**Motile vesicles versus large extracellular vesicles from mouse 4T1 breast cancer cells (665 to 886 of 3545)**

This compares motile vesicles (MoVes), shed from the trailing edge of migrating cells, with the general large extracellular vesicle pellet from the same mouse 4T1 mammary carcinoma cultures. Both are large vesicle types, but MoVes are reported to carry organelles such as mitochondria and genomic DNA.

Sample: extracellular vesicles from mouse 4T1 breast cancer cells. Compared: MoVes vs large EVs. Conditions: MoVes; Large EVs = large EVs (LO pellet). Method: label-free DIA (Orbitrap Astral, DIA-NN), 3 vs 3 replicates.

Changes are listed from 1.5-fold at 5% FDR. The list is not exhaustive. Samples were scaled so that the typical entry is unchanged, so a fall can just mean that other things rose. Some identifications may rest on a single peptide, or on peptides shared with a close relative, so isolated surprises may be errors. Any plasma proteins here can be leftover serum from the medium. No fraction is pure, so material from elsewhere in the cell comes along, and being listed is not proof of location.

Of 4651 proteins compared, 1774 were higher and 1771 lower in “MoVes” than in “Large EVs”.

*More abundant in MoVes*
• Cnpy2, Protein canopy homolog 2 [Q9QXT0]; 11-fold
• Ecsit, Evolutionarily conserved signaling intermediate in Toll pathway, mitochondrial [Q9QZH6]; 11-fold
• Ndfip1, NEDD4 family-interacting protein 1 [Q8R0W6]; 10-fold
• Ctsb, Cathepsin B [P10605]; 10-fold
• Ndufaf5, Arginine-hydroxylase NDUFAF5, mitochondrial [A2APY7]; 10-fold
• Asb6, Ankyrin repeat and SOCS box protein 6 [Q91ZU1]; 10-fold
• Slc25a16, Solute carrier family 25 member 16 [Q8C0K5]; 10-fold
• Angel2, Protein angel homolog 2 [Q8K1C0]; 10-fold
• Tst, Thiosulfate sulfurtransferase [P52196]; 10-fold
• Uqcrb, Cytochrome b-c1 complex subunit 7 [Q9D855]; 10-fold
• Erap1, Endoplasmic reticulum aminopeptidase 1 [Q9EQH2]; 10-fold
• Wdhd1, WD repeat and HMG-box DNA-binding protein 1 [P59328]; 10-fold
• Ctsh, Pro-cathepsin H [P49935]; 10-fold
• Hspa9, Stress-70 protein, mitochondrial [P38647]; 10-fold
• Ndufaf1, Complex I intermediate-associated protein 30, mitochondrial [Q9CWX2]; 10-fold
• Ggta1, N-acetyllactosaminide alpha-1,3-galactosyltransferase [P23336]; 10-fold
• Slc25a32, Solute carrier family 25 member 32 [Q8BMG8]; 10-fold
• Ganab, Neutral alpha-glucosidase AB [Q8BHN3]; 10-fold
• Pusl1, tRNA pseudouridine synthase-like 1 [A2ADA5]; 10-fold
• Hgfac, Hepatocyte growth factor activator serine protease [Q9R098]; 10-fold
• Ero1b, ERO1-like protein beta [Q8R2E9]; 10-fold
• Fam3a, Protein FAM3A [Q9D8T0]; 10-fold
• Clcc1, Chloride channel CLIC-like protein 1 [Q99LI2]; 10-fold
• Txndc12, Thioredoxin domain-containing protein 12 [Q9CQU0]; 9.9-fold
• Tacstd2, Tumor-associated calcium signal transducer 2 [Q8BGV3]; 9.9-fold
• Psap, Prosaposin [Q61207]; 9.9-fold
• Des, Desmin [P31001]; 9.9-fold
• Lias, Lipoyl synthase, mitochondrial [Q99M04]; 9.8-fold
• Prkcsh, Glucosidase 2 subunit beta [O08795]; 9.8-fold
• Bak1, Bcl-2 homologous antagonist/killer [O08734]; 9.8-fold
• Pdia5, Protein disulfide-isomerase A5 [Q921X9]; 9.8-fold
• Hars2, Histidine--tRNA ligase, mitochondrial [Q99KK9]; 9.8-fold
• Pcbd2, Pterin-4-alpha-carbinolamine dehydratase 2 [Q9CZL5]; 9.8-fold
• Poglut2, Protein O-glucosyltransferase 2 [Q9JHP7]; 9.8-fold
• Sirpa, Tyrosine-protein phosphatase non-receptor type substrate 1 [P97797]; 9.8-fold
• Mrpl42, Large ribosomal subunit protein mL42 [Q9CPV3]; 9.7-fold
• Bace1, Beta-secretase 1 [P56818]; 9.7-fold
• Pomk, Protein O-mannose kinase [Q3TUA9]; 9.7-fold
• Procr, Endothelial protein C receptor [Q64695]; 9.7-fold
• Igsf9, Protein turtle homolog A [Q05BQ1]; 9.7-fold
• Hmgcr, 3-hydroxy-3-methylglutaryl-coenzyme A reductase [Q01237]; 9.7-fold
• Uggt1, UDP-glucose:glycoprotein glucosyltransferase 1 [Q6P5E4]; 9.7-fold
• Tm9sf2, Transmembrane 9 superfamily member 2 [P58021]; 9.6-fold
• Ndufaf6, NADH dehydrogenase (ubiquinone) complex I, assembly factor 6 [A2AIL4]; 9.6-fold
• Pam16, Mitochondrial import inner membrane translocase subunit TIM16 [Q9CQV1]; 9.6-fold
• Uqcrc2, Cytochrome b-c1 complex subunit 2, mitochondrial [Q9DB77]; 9.6-fold
• B3gnt3, N-acetyllactosaminide beta-1,3-N-acetylglucosaminyltransferase 3 [Q5JCS9]; 9.5-fold
• Poldip2, Polymerase delta-interacting protein 2 [Q91VA6]; 9.5-fold
• Ogdh, 2-oxoglutarate dehydrogenase complex component E1 [Q60597]; 9.4-fold
• Pcyox1l, Prenylcysteine oxidase 1-like [Q8C7K6]; 9.4-fold
• Mrps34, Small ribosomal subunit protein mS34 [Q9JIK9]; 9.4-fold
• Ndufb10, NADH dehydrogenase [ubiquinone] 1 beta subcomplex subunit 10 [Q9DCS9]; 9.4-fold
• Taco1, Translational activator of cytochrome c oxidase 1 [Q8K0Z7]; 9.4-fold
• Adgrg6, Adhesion G-protein coupled receptor G6 [Q6F3F9]; 9.4-fold
• Bcat2, Branched-chain-amino-acid aminotransferase, mitochondrial [O35855]; 9.4-fold
• Tomm40, Mitochondrial import receptor subunit TOM40 homolog [Q9QYA2]; 9.3-fold
• Slc25a3, Solute carrier family 25 member 3 [Q8VEM8]; 9.3-fold
• mt-Co3, Cytochrome c oxidase subunit 3 [P00416]; 9.3-fold
• Sppl2a, Signal peptide peptidase-like 2A [Q9JJF9]; 9.3-fold
• Clptm1l, Lipid scramblase CLPTM1L [Q8BXA5]; 9.2-fold
• Mpc2, Mitochondrial pyruvate carrier 2 [Q9D023]; 9.2-fold
• Eci1, Enoyl-CoA delta isomerase 1, mitochondrial [P42125]; 9.2-fold
• Ncstn, Nicastrin [P57716]; 9.2-fold
• Nhlrc3, NHL repeat-containing protein 3 [Q8CCH2]; 9.2-fold
• Edem2, ER degradation-enhancing alpha-mannosidase-like protein 2 [Q8BJT9]; 9.2-fold
• Pgs1, CDP-diacylglycerol--glycerol-3-phosphate 3-phosphatidyltransferase, mitochondrial [Q8BHF7]; 9.2-fold
• Cd40, Tumor necrosis factor receptor superfamily member 5 [P27512]; 9.2-fold
• Pus1, Pseudouridylate synthase 1 homolog [Q9WU56]; 9.2-fold
• Rbfa, Putative ribosome-binding factor A, mitochondrial [Q6P3B9]; 9.1-fold
• Glrx5, Glutaredoxin-related protein 5, mitochondrial [Q80Y14]; 9.1-fold
• Hspa13, Heat shock 70 kDa protein 13 [Q8BM72]; 9.1-fold
• Glg1, Golgi apparatus protein 1 [Q61543]; 9.1-fold
• Acot9, Acyl-coenzyme A thioesterase 9, mitochondrial [Q9R0X4]; 9.1-fold
• Dbt, Lipoamide acyltransferase component of branched-chain alpha-keto acid dehydrogenase complex, mitochondrial [P53395]; 9.1-fold
• Fam210a, Protein FAM210A [Q8BGY7]; 9.1-fold
• Ctsd, Cathepsin D [P18242]; 9.1-fold
• Sdf2, Stromal cell-derived factor 2 [Q9DCT5]; 9-fold
• Mrpl54, Large ribosomal subunit protein mL54 [Q9CPW3]; 9-fold
• Vdac3, Non-selective voltage-gated ion channel VDAC3 [Q60931]; 9-fold
• Acsf3, Malonate--CoA ligase ACSF3, mitochondrial [Q3URE1]; 9-fold
• Ctsa, Lysosomal protective protein [P16675]; 9-fold
• Mtco1, Cytochrome c oxidase subunit 1 [P00397]; 8.9-fold
• Dnajc11, DnaJ homolog subfamily C member 11 [Q5U458]; 8.9-fold
• Qsox2, Sulfhydryl oxidase 2 [Q3TMX7]; 8.9-fold
• Serpinh1, Serpin H1 [P19324]; 8.8-fold
• Tmem65, Transmembrane protein 65 [Q4VAE3]; 8.8-fold
• Il4r, Interleukin-4 receptor subunit alpha [P16382]; 8.8-fold
• Tnfsf9, Tumor necrosis factor ligand superfamily member 9 [P41274]; 8.8-fold
• Smim15, Small integral membrane protein 15 [Q3UTD9]; 8.8-fold
• Tsc22d2, TSC22 domain family protein 2 [E9Q7M2]; 8.7-fold
• Sorl1, Sortilin-related receptor [O88307]; 8.7-fold
• Hsp90b1, Endoplasmin [P08113]; 8.7-fold
• Vdac1, Non-selective voltage-gated ion channel VDAC1 [Q60932]; 8.7-fold
• Galnt1, Polypeptide N-acetylgalactosaminyltransferase 1 [O08912]; 8.7-fold
• Ak3, GTP:AMP phosphotransferase AK3, mitochondrial [Q9WTP7]; 8.7-fold
• Atrn, Attractin [Q9WU60]; 8.7-fold
• Edem3, ER degradation-enhancing alpha-mannosidase-like protein 3 [Q2HXL6]; 8.7-fold
• Romo1, Reactive oxygen species modulator 1 [P60603]; 8.6-fold
• Il6st, Interleukin-6 receptor subunit beta [Q00560]; 8.6-fold
• Surf1, Surfeit locus protein 1 [P09925]; 8.6-fold
• Pccb, Propionyl-CoA carboxylase beta chain, mitochondrial [Q99MN9]; 8.6-fold
• Sdf2l1, Stromal cell-derived factor 2-like protein 1 [Q9ESP1]; 8.6-fold
• Man2b2, Epididymis-specific alpha-mannosidase [O54782]; 8.6-fold
• Samm50, Sorting and assembly machinery component 50 homolog [Q8BGH2]; 8.6-fold
• Fh, Fumarate hydratase, mitochondrial [P97807]; 8.5-fold
• Cst3, Cystatin-C [P21460]; 8.5-fold
• mt-Nd3, NADH-ubiquinone oxidoreductase chain 3 [P03899]; 8.5-fold
• Lamp2, Lysosome-associated membrane glycoprotein 2 [P17047]; 8.5-fold
• Noa1, Nitric oxide-associated protein 1 [Q9JJG9]; 8.5-fold
• Plod3, Multifunctional procollagen lysine hydroxylase and glycosyltransferase LH3 [Q9R0E1]; 8.5-fold
• Txndc11, Thioredoxin domain-containing protein 11 [Q8K2W3]; 8.4-fold

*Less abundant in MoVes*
• Anxa1, Annexin A1 [P10107]; 8.2-fold
• Eif5b, Eukaryotic translation initiation factor 5B [Q05D44]; 8.2-fold
• Hnrnpa1, Heterogeneous nuclear ribonucleoprotein A1 [P49312]; 8.2-fold
• Snrnp200, U5 small nuclear ribonucleoprotein 200 kDa helicase [Q6P4T2]; 8.1-fold
• Psmd8, 26S proteasome non-ATPase regulatory subunit 8 [Q9CX56]; 8.1-fold
• Prpsap1, Phosphoribosyl pyrophosphate synthase-associated protein 1 [Q9D0M1]; 8.1-fold
• Kpna6, Importin subunit alpha-7 [O35345]; 8-fold
• Fasn, Fatty acid synthase [P19096]; 8-fold
• Septin8, Septin-8 [Q8CHH9]; 8-fold
• Nudt5, ADP-sugar pyrophosphatase [Q9JKX6]; 8-fold
• Eif3i, Eukaryotic translation initiation factor 3 subunit I [Q9QZD9]; 8-fold
• Dynlt1, Dynein light chain Tctex-type 1 [P51807]; 8-fold
• Gapdh, Glyceraldehyde-3-phosphate dehydrogenase [P16858]; 8-fold
• Tbc1d1, TBC1 domain family member 1 [Q60949]; 8-fold
• Cand2, Cullin-associated NEDD8-dissociated protein 2 [Q6ZQ73]; 8-fold
• Ybx1, Y-box-binding protein 1 [P62960]; 8-fold
• Ufl1, E3 UFM1-protein ligase 1 [Q8CCJ3]; 8-fold
• Tnpo1, Transportin-1 [Q8BFY9]; 8-fold
• Uap1l1, UDP-N-acetylhexosamine pyrophosphorylase-like protein 1 [Q3TW96]; 8-fold
• Clasp2, CLIP-associating protein 2 [Q8BRT1]; 8-fold
• Man2c1, Alpha-mannosidase 2C1 [Q91W89]; 8-fold
• Snapin, SNARE-associated protein Snapin [Q9Z266]; 8-fold
• Cbx3, Chromobox protein homolog 3 [P23198]; 8-fold
• H2bc14, Histone H2B type 1-M [P10854]; 8-fold
• Copa, Coatomer subunit alpha [Q8CIE6]; 7.9-fold
• Sec24a, Protein transport protein Sec24A [Q3U2P1]; 7.9-fold
• Hnrnph1, Heterogeneous nuclear ribonucleoprotein H [O35737]; 7.9-fold
• Ppp2r2a, Serine/threonine-protein phosphatase 2A 55 kDa regulatory subunit B alpha isoform [Q6P1F6]; 7.9-fold
• Pabpn1, Polyadenylate-binding protein 2 [Q8CCS6]; 7.9-fold
• Rab1a, Ras-related protein Rab-1A [P62821]; 7.9-fold
• Actr1a, Alpha-centractin [P61164]; 7.9-fold
• Sf3b1, Splicing factor 3B subunit 1 [Q99NB9]; 7.9-fold
• Ifrd1, Interferon-related developmental regulator 1 [P19182]; 7.9-fold
• Psmc5, 26S proteasome regulatory subunit 8 [P62196]; 7.9-fold
• Psmc1, 26S proteasome regulatory subunit 4 [P62192]; 7.8-fold
• Rpp30, Ribonuclease P protein subunit p30 [O88796]; 7.8-fold
• Commd5, COMM domain-containing protein 5 [Q8R395]; 7.8-fold
• Xpot, Exportin-T [Q9CRT8]; 7.8-fold
• Tmod3, Tropomodulin-3 [Q9JHJ0]; 7.8-fold
• Ube2j1, Ubiquitin-conjugating enzyme E2 J1 [Q9JJZ4]; 7.8-fold
• Srp14, Signal recognition particle 14 kDa protein [P16254]; 7.8-fold
• Rnf213, E3 ubiquitin-protein ligase RNF213 [E9Q555]; 7.8-fold
• Commd3, COMM domain-containing protein 3 [Q63829]; 7.7-fold
• Eea1, Early endosome antigen 1 [Q8BL66]; 7.7-fold
• Snx6, Sorting nexin-6 [Q6P8X1]; 7.7-fold
• Osbp, Oxysterol-binding protein 1 [Q3B7Z2]; 7.7-fold
• Ddx3x, ATP-dependent RNA helicase DDX3X [Q62167]; 7.7-fold
• Arl1, ADP-ribosylation factor-like protein 1 [P61211]; 7.7-fold
• Pter, N-acetyltaurine hydrolase [Q60866]; 7.7-fold
• Rab1b, Ras-related protein Rab-1B [Q9D1G1]; 7.6-fold
• Chd4, Chromodomain-helicase-DNA-binding protein 4 [Q6PDQ2]; 7.6-fold
• S100a4, Protein S100-A4 [P07091]; 7.6-fold
• Ppp4c, Serine/threonine-protein phosphatase 4 catalytic subunit [P97470]; 7.6-fold
• Psmd6, 26S proteasome non-ATPase regulatory subunit 6 [Q99JI4]; 7.6-fold
• Snx2, Sorting nexin-2 [Q9CWK8]; 7.6-fold
• Gid8, Glucose-induced degradation protein 8 homolog [Q9D7M1]; 7.6-fold
• Dctn2, Dynactin subunit 2 [Q99KJ8]; 7.6-fold
• Psme2, Proteasome activator complex subunit 2 [P97372]; 7.6-fold
• Commd1, COMM domain-containing protein 1 [Q8K4M5]; 7.5-fold
• Nmi, N-myc-interactor [O35309]; 7.5-fold
• Copz1, Coatomer subunit zeta-1 [P61924]; 7.5-fold
• Pgp, Glycerol-3-phosphate phosphatase [Q8CHP8]; 7.5-fold
• Trappc4, Trafficking protein particle complex subunit 4 [Q9ES56]; 7.5-fold
• Rtcb, RNA-splicing ligase RtcB homolog [Q99LF4]; 7.5-fold
• Sri, Sorcin [Q6P069]; 7.5-fold
• Tial1, Nucleolysin TIAR [P70318]; 7.4-fold
• Rnh1, Ribonuclease inhibitor [Q91VI7]; 7.4-fold
• Dctn4, Dynactin subunit 4 [Q8CBY8]; 7.4-fold
• Polr2c, DNA-directed RNA polymerase II subunit RPB3 [P97760]; 7.4-fold
• Dennd10, DENN domain-containing protein 10 [Q9D8N2]; 7.4-fold
• Rock2, Rho-associated protein kinase 2 [P70336]; 7.4-fold
• Bag2, BAG family molecular chaperone regulator 2 [Q91YN9]; 7.4-fold
• Nmd3, 60S ribosomal export protein NMD3 [Q99L48]; 7.4-fold
• Macroh2a1, Core histone macro-H2A.1 [Q9QZQ8]; 7.3-fold
• Cpne1, Copine-1 [Q8C166]; 7.3-fold
• Ppp2r1a, Serine/threonine-protein phosphatase 2A 65 kDa regulatory subunit A alpha isoform [Q76MZ3]; 7.3-fold
• Ppef2, Serine/threonine-protein phosphatase with EF-hands 2 [O35385]; 7.3-fold
• Prpf8, Pre-mRNA-processing-splicing factor 8 [Q99PV0]; 7.3-fold
• Necap2, Adaptin ear-binding coat-associated protein 2 [Q9D1J1]; 7.3-fold
• Elp1, Elongator complex protein 1 [Q7TT37]; 7.3-fold
• Rab18, Ras-related protein Rab-18 [P35293]; 7.2-fold
• Anxa4, Annexin A4 [P97429]; 7.2-fold
• Phgdh, D-3-phosphoglycerate dehydrogenase [Q61753]; 7.2-fold
• Ppp1r21, Protein phosphatase 1 regulatory subunit 21 [Q3TDD9]; 7.2-fold
• Ift140, Intraflagellar transport protein 140 homolog [E9PY46]; 7.2-fold
• Bag6, Large proline-rich protein BAG6 [Q9Z1R2]; 7.2-fold
• Snd1, Staphylococcal nuclease domain-containing protein 1 [Q78PY7]; 7.2-fold
• Dera, Deoxyribose-phosphate aldolase [Q91YP3]; 7.2-fold
• Myl12b, Myosin regulatory light chain 12B [Q3THE2]; 7.2-fold
• Parp1, Poly [ADP-ribose] polymerase 1 [P11103]; 7.2-fold
• Aldh16a1, Aldehyde dehydrogenase family 16 member A1 [Q571I9]; 7.1-fold
• Eftud2, 116 kDa U5 small nuclear ribonucleoprotein component [O08810]; 7.1-fold
• Gmds, GDP-mannose 4,6 dehydratase [Q8K0C9]; 7.1-fold
• G3bp1, Ras GTPase-activating protein-binding protein 1 [P97855]; 7.1-fold
• Kif5b, Kinesin-1 heavy chain [Q61768]; 7.1-fold
• Tubgcp2, Gamma-tubulin complex component 2 [Q921G8]; 7.1-fold
• Uso1, General vesicular transport factor p115 [Q9Z1Z0]; 7.1-fold
• Hdlbp, Vigilin [Q8VDJ3]; 7.1-fold
• Tmem54, Transmembrane protein 54 [Q9D7S1]; 7.1-fold
• Sf3b4, Splicing factor 3B subunit 4 [Q8QZY9]; 7-fold
• Exoc2, Exocyst complex component 2 [Q9D4H1]; 7-fold
• Commd10, COMM domain-containing protein 10 [Q8JZY2]; 7-fold
• Prmt5, Protein arginine N-methyltransferase 5 [Q8CIG8]; 7-fold
• Huwe1, E3 ubiquitin-protein ligase HUWE1 [Q7TMY8]; 7-fold
• Anxa9, Annexin A9 [Q9JHQ0]; 7-fold
• Xpo7, Exportin-7 [Q9EPK7]; 7-fold
• FAM120A, Constitutive coactivator of PPAR-gamma-like protein 1 [Q6A0A9]; 7-fold
• Pa2g4, Proliferation-associated protein 2G4 [P50580]; 7-fold
• Eif4a3, Eukaryotic initiation factor 4A-III [Q91VC3]; 7-fold
• Dctn6, Dynactin subunit 6 [Q9WUB4]; 7-fold
• Carm1, Histone-arginine methyltransferase CARM1 [Q9WVG6]; 7-fold